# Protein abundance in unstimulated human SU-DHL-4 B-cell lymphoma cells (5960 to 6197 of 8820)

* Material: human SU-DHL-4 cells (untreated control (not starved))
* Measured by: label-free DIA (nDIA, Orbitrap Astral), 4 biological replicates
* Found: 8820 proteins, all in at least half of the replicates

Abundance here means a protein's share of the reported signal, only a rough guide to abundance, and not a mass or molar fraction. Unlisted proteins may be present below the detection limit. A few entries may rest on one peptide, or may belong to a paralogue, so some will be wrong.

5960. CCDC50, Coiled-coil domain-containing protein 50 [Q8IVM0]  9.5 ppm
5961. COMTD1, Catechol O-methyltransferase domain-containing protein 1 [Q86VU5]  9.5 ppm
5962. RAB11A, Ras-related protein Rab-11A [P62491]  9.5 ppm
5963. RNPC3, RNA-binding region-containing protein 3 [Q96LT9]  9.5 ppm
5964. GTPBP2, GTP-binding protein 2 [Q9BX10]  9.5 ppm
5965. RAPGEF1, Rap guanine nucleotide exchange factor 1 [Q13905]  9.5 ppm
5966. TRAFD1, TRAF-type zinc finger domain-containing protein 1 [O14545]  9.5 ppm
5967. REPIN1, DNA-binding protein REPIN1 [Q9BWE0]  9.5 ppm
5968. KRT2, Keratin, type II cytoskeletal 2 epidermal [P35908]  9.4 ppm
5969. MAD2L1BP, MAD2L1-binding protein [Q15013]  9.4 ppm
5970. OSGEPL1, tRNA N6-adenosine threonylcarbamoyltransferase, mitochondrial [Q9H4B0]  9.4 ppm
5971. ERVK3-1, Endogenous retrovirus group K3 member 1 [B3KNS4]  9.4 ppm
5972. C7orf25, UPF0415 protein C7orf25 [Q9BPX7]  9.4 ppm
5973. E2F4, Transcription factor E2F4 [Q16254]  9.4 ppm
5974. ATF2, Cyclic AMP-dependent transcription factor ATF-2 [P15336]  9.4 ppm
5975. TDRD15, Tudor domain-containing protein 15 [B5MCY1]  9.4 ppm
5976. POMGNT1, Protein O-linked-mannose beta-1,2-N-acetylglucosaminyltransferase 1 [Q8WZA1]  9.4 ppm
5977. DHX34, Probable ATP-dependent RNA helicase DHX34 [Q14147]  9.4 ppm
5978. NOL12, Nucleolar protein 12 [Q9UGY1]  9.4 ppm
5979. NR2C2, Nuclear receptor subfamily 2 group C member 2 [P49116]  9.4 ppm
5980. MUTYH, Adenine DNA glycosylase [Q9UIF7]  9.4 ppm
5981. RLIG1, RNA ligase 1 [Q8N999]  9.4 ppm
5982. CIB1, Calcium and integrin-binding protein 1 [Q99828]  9.4 ppm
5983. SLAIN1, SLAIN motif-containing protein 1 [Q8ND83]  9.4 ppm
5984. DENND6A, Protein DENND6A [Q8IWF6]  9.4 ppm
5985. ASB6, Ankyrin repeat and SOCS box protein 6 [Q9NWX5]  9.4 ppm
5986. CASC3, Protein CASC3 [O15234]  9.4 ppm
5987. GABPB1, GA-binding protein subunit beta-1 [Q06547]  9.4 ppm
5988. RAB23, Ras-related protein Rab-23 [Q9ULC3]  9.4 ppm
5989. TADA3, Transcriptional adapter 3 [O75528]  9.4 ppm
5990. NOPCHAP1, NOP protein chaperone 1 [Q8N5I9]  9.4 ppm
5991. SIRT2, NAD-dependent protein deacetylase sirtuin-2 [Q8IXJ6]  9.3 ppm
5992. FBXO42, F-box only protein 42 [Q6P3S6]  9.3 ppm
5993. JADE2, E3 ubiquitin-protein ligase Jade-2 [Q9NQC1]  9.3 ppm
5994. MVP, Major vault protein [Q14764]  9.3 ppm
5995. FBP1, Fructose-1,6-bisphosphatase 1 [P09467]  9.3 ppm
5996. AHDC1, Transcription factor Gibbin [Q5TGY3]  9.3 ppm
5997. TCF25, Ribosome quality control complex subunit TCF25 [Q9BQ70]  9.3 ppm
5998. CYTIP, Cytohesin-interacting protein [O60759]  9.3 ppm
5999. AKNA, Microtubule organization protein AKNA [Q7Z591]  9.3 ppm
6000. MTCL2, Microtubule cross-linking factor 2 [O94964]  9.3 ppm
6001. FOXO1, Forkhead box protein O1 [Q12778]  9.3 ppm
6002. CASTOR1, Cytosolic arginine sensor for mTORC1 subunit 1 [Q8WTX7]  9.3 ppm
6003. HSP90AB4P, Putative heat shock protein HSP 90-beta 4 [Q58FF6]  9.3 ppm
6004. RNF170, E3 ubiquitin-protein ligase RNF170 [Q96K19]  9.3 ppm
6005. HSCB, Iron-sulfur cluster co-chaperone protein HscB [Q8IWL3]  9.3 ppm
6006. SOWAHD, Ankyrin repeat domain-containing protein SOWAHD [A6NJG2]  9.3 ppm
6007. LYSMD2, LysM and putative peptidoglycan-binding domain-containing protein 2 [Q8IV50]  9.3 ppm
6008. TJAP1, Tight junction-associated protein 1 [Q5JTD0]  9.3 ppm
6009. EAPP, E2F-associated phosphoprotein [Q56P03]  9.3 ppm
6010. NHEJ1, Non-homologous end-joining factor 1 [Q9H9Q4]  9.3 ppm
6011. TRMT10A, tRNA methyltransferase 10 homolog A [Q8TBZ6]  9.3 ppm
6012. EDEM3, ER degradation-enhancing alpha-mannosidase-like protein 3 [Q9BZQ6]  9.3 ppm
6013. TOR4A, Torsin-4A [Q9NXH8]  9.2 ppm
6014. AP5M1, AP-5 complex subunit mu-1 [Q9H0R1]  9.2 ppm
6015. MGAT5, Alpha-1,6-mannosylglycoprotein 6-beta-N-acetylglucosaminyltransferase A [Q09328]  9.2 ppm
6016. MARCHF6, E3 ubiquitin-protein ligase MARCHF6 [O60337]  9.2 ppm
6017. PDE4DIP, Myomegalin [Q5VU43]  9.2 ppm
6018. CYP2U1, Cytochrome P450 2U1 [Q7Z449]  9.2 ppm
6019. CPEB2, Cytoplasmic polyadenylation element-binding protein 2 [Q7Z5Q1]  9.2 ppm
6020. RAB3A, Ras-related protein Rab-3A [P20336]  9.2 ppm
6021. FASTKD3, FAST kinase domain-containing protein 3, mitochondrial [Q14CZ7]  9.2 ppm
6022. ZNF143, Zinc finger protein 143 [P52747]  9.2 ppm
6023. NR2C1, Nuclear receptor subfamily 2 group C member 1 [P13056]  9.2 ppm
6024. CCNC, Cyclin-C [P24863]  9.2 ppm
6025. RBMS1, RNA-binding motif, single-stranded-interacting protein 1 [P29558]  9.2 ppm
6026. DIPK1B, Divergent protein kinase domain 1B [Q5VUD6]  9.2 ppm
6027. AKAP10, A-kinase anchor protein 10, mitochondrial [O43572]  9.2 ppm
6028. LDLR, Low-density lipoprotein receptor [P01130]  9.2 ppm
6029. GCAT, 2-amino-3-ketobutyrate coenzyme A ligase, mitochondrial [O75600]  9.2 ppm
6030. PRKCE, Protein kinase C epsilon type [Q02156]  9.1 ppm
6031. ZFAND6, AN1-type zinc finger protein 6 [Q6FIF0]  9.1 ppm
6032. TRIT1, tRNA dimethylallyltransferase [Q9H3H1]  9.1 ppm
6033. ANKRD36C, Ankyrin repeat domain-containing protein 36C [Q5JPF3]  9.1 ppm
6034. CMPK2, UMP-CMP kinase 2, mitochondrial [Q5EBM0]  9.1 ppm
6035. PTGR1, Prostaglandin reductase 1 [Q14914]  9.1 ppm
6036. NLGN4Y, Neuroligin-4, Y-linked [Q8NFZ3]  9.1 ppm
6037. PTRH1, Peptidyl-tRNA hydrolase [Q86Y79]  9.1 ppm
6038. TSC22D3, TSC22 domain family protein 3 [Q99576]  9.1 ppm
6039. CREG1, Protein CREG1 [O75629]  9.1 ppm
6040. NLRC3, NLR family CARD domain-containing protein 3 [Q7RTR2]  9.1 ppm
6041. NBR1, Next to BRCA1 gene 1 protein [Q14596]  9.1 ppm
6042. ZNF740, Zinc finger protein 740 [Q8NDX6]  9.1 ppm
6043. SLC9A2, Sodium/hydrogen exchanger 2 [Q9UBY0]  9.1 ppm
6044. BRWD3, Bromodomain and WD repeat-containing protein 3 [Q6RI45]  9.1 ppm
6045. TMEM50B, Transmembrane protein 50B [P56557]  9.1 ppm
6046. CIR1, Corepressor interacting with RBPJ 1 [Q86X95]  9.1 ppm
6047. ZWINT, Outer kinetochore KNL1 complex subunit ZWINT [O95229]  9.1 ppm
6048. CCDC185, Coiled-coil domain-containing protein 185 [Q8N715]  9.1 ppm
6049. RERG, Ras-related and estrogen-regulated growth inhibitor [Q96A58]  9 ppm
6050. DOCK9, Dedicator of cytokinesis protein 9 [Q9BZ29]  9 ppm
6051. UTRN, Utrophin [P46939]  9 ppm
6052. BCL3, B-cell lymphoma 3 protein [P20749]  9 ppm
6053. CDAN1, Codanin-1 [Q8IWY9]  9 ppm
6054. KIF13A, Kinesin-like protein KIF13A [Q9H1H9]  9 ppm
6055. C1orf198, Uncharacterized protein C1orf198 [Q9H425]  9 ppm
6056. IPO13, Importin-13 [O94829]  9 ppm
6057. ARLN, Sarcoplasmic/endoplasmic reticulum calcium ATPase regulator ARLN [Q8WVX3]  9 ppm
6058. FBXO2, F-box only protein 2 [Q9UK22]  9 ppm
6059. ZMIZ1, Zinc finger MIZ domain-containing protein 1 [Q9ULJ6]  9 ppm
6060. KAT2A, Histone acetyltransferase KAT2A [Q92830]  9 ppm
6061. SERF2, Small EDRK-rich factor 2 [P84101]  9 ppm
6062. PIGO, GPI ethanolamine phosphate transferase 3, catalytic subunit [Q8TEQ8]  9 ppm
6063. LRRC8D, Volume-regulated anion channel subunit LRRC8D [Q7L1W4]  9 ppm
6064. E2F5, Transcription factor E2F5 [Q15329]  9 ppm
6065. PRMT9, Protein arginine N-methyltransferase 9 [Q6P2P2]  9 ppm
6066. TRIM27, Zinc finger protein RFP [P14373]  9 ppm
6067. VIPR2, Vasoactive intestinal polypeptide receptor 2 [P41587]  8.9 ppm
6068. LZTR1, Leucine-zipper-like transcriptional regulator 1 [Q8N653]  8.9 ppm
6069. ARSB, Arylsulfatase B [P15848]  8.9 ppm
6070. KRT27, Keratin, type I cytoskeletal 27 [Q7Z3Y8]  8.9 ppm
6071. TTC7A, Tetratricopeptide repeat protein 7A [Q9ULT0]  8.9 ppm
6072. MAP7, Ensconsin [Q14244]  8.9 ppm
6073. POGK, Pogo transposable element with KRAB domain [Q9P215]  8.9 ppm
6074. DNLZ, DNL-type zinc finger protein [Q5SXM8]  8.9 ppm
6075. PTPN18, Tyrosine-protein phosphatase non-receptor type 18 [Q99952]  8.9 ppm
6076. HS1BP3, HCLS1-binding protein 3 [Q53T59]  8.9 ppm
6077. LMOD2, Leiomodin-2 [Q6P5Q4]  8.9 ppm
6078. ZFYVE26, Zinc finger FYVE domain-containing protein 26 [Q68DK2]  8.9 ppm
6079. SYNJ1, Synaptojanin-1 [O43426]  8.9 ppm
6080. RNF185, E3 ubiquitin-protein ligase RNF185 [Q96GF1]  8.9 ppm
6081. CDK8, Cyclin-dependent kinase 8 [P49336]  8.9 ppm
6082. SHANK1, SH3 and multiple ankyrin repeat domains protein 1 [Q9Y566]  8.8 ppm
6083. PTTG1, Securin [O95997]  8.8 ppm
6084. EPC1, Enhancer of polycomb homolog 1 [Q9H2F5]  8.8 ppm
6085. ESPL1, Separin [Q14674]  8.8 ppm
6086. APC, Adenomatous polyposis coli protein [P25054]  8.8 ppm
6087. TRPM7, Transient receptor potential cation channel subfamily M member 7 [Q96QT4]  8.8 ppm
6088. TAX1BP1, Tax1-binding protein 1 [Q86VP1]  8.8 ppm
6089. LCMT2, tRNA wybutosine-synthesizing protein 4 [O60294]  8.8 ppm
6090. MYH1, Myosin-1 [P12882]  8.8 ppm
6091. FCHO1, F-BAR domain only protein 1 [O14526]  8.8 ppm
6092. BCAS4, Breast carcinoma-amplified sequence 4 [Q8TDM0]  8.8 ppm
6093. POLH, DNA polymerase eta [Q9Y253]  8.8 ppm
6094. BRMS1, Breast cancer metastasis-suppressor 1 [Q9HCU9]  8.8 ppm
6095. TUBGCP6, Gamma-tubulin complex component 6 [Q96RT7]  8.8 ppm
6096. CIC, Protein capicua homolog [Q96RK0]  8.8 ppm
6097. TYW5, tRNA wybutosine-synthesizing protein 5 [A2RUC4]  8.8 ppm
6098. FAM234A, Protein FAM234A [Q9H0X4]  8.8 ppm
6099. FDX2, Ferredoxin-2, mitochondrial [Q6P4F2]  8.8 ppm
6100. BCL7A, B-cell CLL/lymphoma 7 protein family member A [Q4VC05]  8.8 ppm
6101. PRMT6, Protein arginine N-methyltransferase 6 [Q96LA8]  8.8 ppm
6102. DDX59, Probable ATP-dependent RNA helicase DDX59 [Q5T1V6]  8.8 ppm
6103. NUBPL, Iron-sulfur cluster transfer protein NUBPL [Q8TB37]  8.8 ppm
6104. GSE1, Genetic suppressor element 1 [Q14687]  8.8 ppm
6105. DISP2, Protein dispatched homolog 2 [A7MBM2]  8.7 ppm
6106. RAB28, Ras-related protein Rab-28 [P51157]  8.7 ppm
6107. HNF1A, Hepatocyte nuclear factor 1-alpha [P20823]  8.7 ppm
6108. RPAP2, Putative RNA polymerase II subunit B1 CTD phosphatase RPAP2 [Q8IXW5]  8.7 ppm
6109. RPUSD3, Mitochondrial mRNA pseudouridine synthase RPUSD3 [Q6P087]  8.7 ppm
6110. FBXO45, F-box/SPRY domain-containing protein 1 [P0C2W1]  8.7 ppm
6111. RIC1, Guanine nucleotide exchange factor subunit RIC1 [Q4ADV7]  8.7 ppm
6112. FRA10AC1, Protein FRA10AC1 [Q70Z53]  8.7 ppm
6113. CENPQ, Centromere protein Q [Q7L2Z9]  8.7 ppm
6114. TAF9B, Transcription initiation factor TFIID subunit 9B [Q9HBM6]  8.7 ppm
6115. CPTP, Ceramide-1-phosphate transfer protein [Q5TA50]  8.7 ppm
6116. PRR11, Proline-rich protein 11 [Q96HE9]  8.7 ppm
6117. COX14, Cytochrome c oxidase assembly protein COX14 [Q96I36]  8.7 ppm
6118. COMMD6, COMM domain-containing protein 6 [Q7Z4G1]  8.7 ppm
6119. WASL, Actin nucleation-promoting factor WASL [O00401]  8.7 ppm
6120. RRAGA, Ras-related GTP-binding protein A [Q7L523]  8.7 ppm
6121. MAPKAP1, Target of rapamycin complex 2 subunit MAPKAP1 [Q9BPZ7]  8.7 ppm
6122. ATP9B, Probable phospholipid-transporting ATPase IIB [O43861]  8.7 ppm
6123. PRDM15, PR domain zinc finger protein 15 [P57071]  8.7 ppm
6124. CCDC18, Coiled-coil domain-containing protein 18 [Q5T9S5]  8.7 ppm
6125. ABRAXAS1, BRCA1-A complex subunit Abraxas 1 [Q6UWZ7]  8.6 ppm
6126. YY2, Transcription factor YY2 [O15391]  8.6 ppm
6127. APH1B, Gamma-secretase subunit APH-1B [Q8WW43]  8.6 ppm
6128. SMUG1, Single-strand selective monofunctional uracil DNA glycosylase [Q53HV7]  8.6 ppm
6129. ORMDL3, ORM1-like protein 3 [Q8N138]  8.6 ppm
6130. MAPK7, Mitogen-activated protein kinase 7 [Q13164]  8.6 ppm
6131. METTL2A, tRNA N(3)-cytidine methyltransferase METTL2A [Q96IZ6]  8.6 ppm
6132. MBNL3, Muscleblind-like protein 3 [Q9NUK0]  8.6 ppm
6133. ODF2, Outer dense fiber protein 2 [Q5BJF6]  8.6 ppm
6134. PARP16, Protein mono-ADP-ribosyltransferase PARP16 [Q8N5Y8]  8.6 ppm
6135. CIMAP2, Ciliary microtubule-associated protein 2 [Q3ZCV2]  8.6 ppm
6136. SGSH, N-sulphoglucosamine sulphohydrolase [P51688]  8.6 ppm
6137. FAM78B, Protein FAM78B [Q5VT40]  8.6 ppm
6138. FBXW9, F-box/WD repeat-containing protein 9 [Q5XUX1]  8.6 ppm
6139. UBN2, Ubinuclein-2 [Q6ZU65]  8.6 ppm
6140. RNF126, E3 ubiquitin-protein ligase RNF126 [Q9BV68]  8.6 ppm
6141. CCDC126, Coiled-coil domain-containing protein 126 [Q96EE4]  8.5 ppm
6142. TRIM29, Tripartite motif-containing protein 29 [Q14134]  8.5 ppm
6143. SQOR, Sulfide:quinone oxidoreductase, mitochondrial [Q9Y6N5]  8.5 ppm
6144. COX16, Cytochrome c oxidase assembly protein COX16 homolog, mitochondrial [Q9P0S2]  8.5 ppm
6145. CXCR4, C-X-C chemokine receptor type 4 [P61073]  8.5 ppm
6146. KAT5, Histone acetyltransferase KAT5 [Q92993]  8.5 ppm
6147. H2BC18/H2BC9, Histone H2B type 2-F [Q5QNW6]  8.5 ppm
6148. ILRUN, Protein ILRUN [Q9H6K1]  8.5 ppm
6149. WBP4, WW domain-binding protein 4 [O75554]  8.5 ppm
6150. TLK1, Serine/threonine-protein kinase tousled-like 1 [Q9UKI8]  8.5 ppm
6151. GGT1, Glutathione hydrolase 1 proenzyme [P19440]  8.5 ppm
6152. POTEJ, POTE ankyrin domain family member J [P0CG39]  8.5 ppm
6153. PGS1, CDP-diacylglycerol--glycerol-3-phosphate 3-phosphatidyltransferase, mitochondrial [Q32NB8]  8.5 ppm
6154. FEZ2, Fasciculation and elongation protein zeta-2 [Q9UHY8]  8.5 ppm
6155. MTERF3, Transcription termination factor 3, mitochondrial [Q96E29]  8.5 ppm
6156. RAB11FIP4, Rab11 family-interacting protein 4 [Q86YS3]  8.5 ppm
6157. FKBPL, FK506-binding protein-like [Q9UIM3]  8.5 ppm
6158. IFT56, Intraflagellar transport protein 56 [A0AVF1]  8.5 ppm
6159. PLEKHG1, Pleckstrin homology domain-containing family G member 1 [Q9ULL1]  8.5 ppm
6160. MEF2A, Myocyte-specific enhancer factor 2A [Q02078]  8.4 ppm
6161. TUBGCP5, Gamma-tubulin complex component 5 [Q96RT8]  8.4 ppm
6162. C19orf47, Uncharacterized protein C19orf47 [Q8N9M1]  8.4 ppm
6163. CDKN2AIPNL, CDKN2AIP N-terminal-like protein [Q96HQ2]  8.4 ppm
6164. TGFBR1, TGF-beta receptor type-1 [P36897]  8.4 ppm
6165. BLK, Tyrosine-protein kinase Blk [P51451]  8.4 ppm
6166. CENPO, Centromere protein O [Q9BU64]  8.4 ppm
6167. HOXC4, Homeobox protein Hox-C4 [P09017]  8.4 ppm
6168. KIAA0040, Uncharacterized protein KIAA0040 [Q15053]  8.4 ppm
6169. PUS10, tRNA pseudouridine synthase Pus10 [Q3MIT2]  8.4 ppm
6170. HASPIN, Serine/threonine-protein kinase haspin [Q8TF76]  8.4 ppm
6171. FBXL6, F-box/LRR-repeat protein 6 [Q8N531]  8.4 ppm
6172. IRF2BPL, Probable E3 ubiquitin-protein ligase IRF2BPL [Q9H1B7]  8.4 ppm
6173. ATP5MC2, ATP synthase F(0) complex subunit C2, mitochondrial [Q06055]  8.4 ppm
6174. CDC25C, M-phase inducer phosphatase 3 [P30307]  8.4 ppm
6175. PIPSL, Putative PIP5K1A and PSMD4-like protein [A2A3N6]  8.4 ppm
6176. RAD54B, DNA repair and recombination protein RAD54B [Q9Y620]  8.3 ppm
6177. RASA4B, Ras GTPase-activating protein 4B [C9J798]  8.3 ppm
6178. SPRYD3, SPRY domain-containing protein 3 [Q8NCJ5]  8.3 ppm
6179. SNRNP48, U11/U12 small nuclear ribonucleoprotein 48 kDa protein [Q6IEG0]  8.3 ppm
6180. ARHGEF5, Rho guanine nucleotide exchange factor 5 [Q12774]  8.3 ppm
6181. NDRG1, Protein NDRG1 [Q92597]  8.3 ppm
6182. TBC1D7, TBC1 domain family member 7 [Q9P0N9]  8.3 ppm
6183. C2orf76, UPF0538 protein C2orf76 [Q3KRA6]  8.3 ppm
6184. DNAJC5, DnaJ homolog subfamily C member 5 [Q9H3Z4]  8.3 ppm
6185. PLCB2, 1-phosphatidylinositol 4,5-bisphosphate phosphodiesterase beta-2 [Q00722]  8.3 ppm
6186. ARL6IP6, ADP-ribosylation factor-like protein 6-interacting protein 6 [Q8N6S5]  8.3 ppm
6187. R3HDM4, R3H domain-containing protein 4 [Q96D70]  8.3 ppm
6188. AGFG2, Arf-GAP domain and FG repeat-containing protein 2 [O95081]  8.3 ppm
6189. BCL6, B-cell lymphoma 6 protein [P41182]  8.3 ppm
6190. RAB2B, Ras-related protein Rab-2B [Q8WUD1]  8.3 ppm
6191. FGD4, FYVE, RhoGEF and PH domain-containing protein 4 [Q96M96]  8.3 ppm
6192. ASXL2, Putative Polycomb group protein ASXL2 [Q76L83]  8.3 ppm
6193. GEN1, Flap endonuclease GEN homolog 1 [Q17RS7]  8.3 ppm
6194. DYRK1B, Dual specificity tyrosine-phosphorylation-regulated kinase 1B [Q9Y463]  8.3 ppm
6195. FAM111A, Serine protease FAM111A [Q96PZ2]  8.3 ppm
6196. TMEM67, Meckelin [Q5HYA8]  8.3 ppm
6197. SPECC1L, Cytospin-A [Q69YQ0]  8.3 ppm